## RCN3 – Reticulocalbin 3 in Equus caballus

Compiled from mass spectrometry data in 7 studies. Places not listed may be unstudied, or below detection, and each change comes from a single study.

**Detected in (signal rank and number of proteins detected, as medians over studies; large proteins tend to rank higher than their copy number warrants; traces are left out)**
* myofibroblasts — no. 150 of 3200 (1 study)
* superficial digital flexor tendon — no. 410 of 4600 (1 study)
* common digital extensor tendon — no. 410 of 3800 (1 study)
* deep digital flexor tendon — no. 460 of 3900 (1 study)
* articular cartilage — no. 470 of 3000 (1 study)
* endometrium — no. 540 of 2000 (1 study)
* right atrium — no. 1900 of 3900 (2 studies, 1600 to 2300)
* left atrium — no. 1800 of 3100 (3 studies, 1100 to 2400)
* right ventricle — no. 2600 of 4600 (1 study)
* left ventricle — no. 2800 of 4500 (1 study)